Os08g0155100, 27k vesicle-associated membrane protein-associated protein in Oryza sativa

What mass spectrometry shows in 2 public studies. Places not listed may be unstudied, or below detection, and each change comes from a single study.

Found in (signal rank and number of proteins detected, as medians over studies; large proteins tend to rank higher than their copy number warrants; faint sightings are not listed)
• shoot (Oryza sativa with Rhizoctonia solani) | #2500 of 4300 (1 study)
• shoot | #2500 of 4300 (1 study)
• leaf | #3700 of 7800 (1 study)

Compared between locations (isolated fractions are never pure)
• seed vs leaf, in Oryza sativa: 2x lower (n=3)